## Rsbn1l (Round spermatid basic protein 1-like), Mus musculus

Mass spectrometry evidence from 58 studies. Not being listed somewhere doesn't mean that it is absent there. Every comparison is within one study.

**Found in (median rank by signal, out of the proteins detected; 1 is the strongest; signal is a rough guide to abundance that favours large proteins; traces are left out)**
- ML-1 cells	#2000 of 7000 (1 study)
- lymph node T cells	#2400 of 7000 (1 study)
- bone marrow inflammatory monocytes	#2600 of 6700 (1 study)
- B cells	#2600 of 6000 (3 studies, 2100 to 2900)
- glomeruli	#3400 of 9700 (1 study)
- spleen B cells	#2700 of 5900 (2 studies, 2400 to 2900)
- Ba/F3 cells	#2700 of 4900 (1 study)
- marginal zone B cells	#2700 of 4900 (1 study)
- splenic marginal zone B cells	#2700 of 4900 (1 study)
- mini-oocytes	#3100 of 6000 (1 study)
- Th2 cells	#3500 of 7200 (2 studies, 3300 to 3700)
- activated B cells	#3700 of 7800 (2 studies, 3400 to 4000)
- CD8+ T cells	#3500 of 6900 (6 studies, 2000 to 4800)
- preMegE bone marrow progenitors	#2800 of 4200 (1 study)
- CD4+ T cells	#3600 of 7200 (4 studies, 3300 to 4000)
- preCFU-E bone marrow progenitors	#2900 of 4400 (1 study)
- blood progenitor cells	#4000 of 8300 (1 study)
- naive CD8+ T cells	#3100 of 4700 (2 studies, 2800 to 3400)
- microglia	#3800 of 6600 (2 studies, 3700 to 4000)
- N9 microglia	#3800 of 6300 (1 study)
- blood myeloid cells	#3700 of 6000 (1 study)
- NSC-34 cells	#3800 of 6300 (1 study)
- peritoneal exudate cells	#3300 of 4700 (1 study)
- cytotoxic T cells	#3900 of 6700 (4 studies, 3800 to 4400)
- embryonic stem cells	#3800 of 6200 (4 studies, 3000 to 4800)
- MIN6 cells	#4500 of 8300 (1 study)
- pluripotent stem cells	#4200 of 7000 (1 study)
- lung	#5100 of 9700 (1 study)
- Th17 cells	#4100 of 6000 (1 study)
- hepatoma cells	#5000 of 8600 (1 study)
- liver	#4500 of 6500 (1 study)
- embryonic fibroblasts	#5100 of 7700 (1 study)
- posterior presomitic mesoderm	#5000 of 7400 (1 study)
- IMG microglial cells	#5200 of 7700 (2 studies, 4800 to 5600)
- somites	#5200 of 7500 (1 study)
- anterior presomitic mesoderm	#5200 of 7500 (1 study)
- thymus	#5400 of 8000 (1 study)

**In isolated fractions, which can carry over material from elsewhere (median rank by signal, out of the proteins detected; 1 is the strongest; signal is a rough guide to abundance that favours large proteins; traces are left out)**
- induced regulatory T cells, cell surface	#580 of 2400 (1 study)
- embryonic stem cells, chromatin	#1500 of 7900 (1 study)

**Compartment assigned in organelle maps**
- nucleus	liver

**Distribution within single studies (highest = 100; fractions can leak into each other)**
- microglia 100, BV-2 cells 14, cultured microglia 7

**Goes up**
- 4 weeks vs 1 week of age, in brain of C57BL/6J mice: 9.3x (n=9)

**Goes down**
- epiblast-like cells (48 h differentiation) vs naive embryonic stem cells, both wild type, in epiblast-like cells differentiated for 48 h from mouse J1 embryonic stem cells vs naive mouse J1 embryonic stem cells cultured in 2i/LIF: 4.4x (n=3)

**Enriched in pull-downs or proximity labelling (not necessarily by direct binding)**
- Biotin-pd7SK pull-down vs scrambled Biotin-scr control, in streptavidin pull-downs with biotinylated RNA oligonucleotides from lysate of mouse NSC-34 cells: 13x (n=3)

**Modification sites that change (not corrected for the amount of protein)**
- T751 phosphorylation (D3Z0K6): Ybx1 shRNA knockdown vs non-targeting shRNA, in mouse Ba/F3 pro-B cells expressing JAK2 V617F: 2.3x lower (n=4)
- T751 phosphorylation (D3Z0K6): 4OHT induction of cRAF-ErT2 (2 h) vs non-induced, both with DMSO, in Erk1-knockout, Erk2-null mouse embryonic stem cells expressing analogue-sensitive Erk2 Q103A and inducible cRAF-ErT2: 2.5x higher (n=3)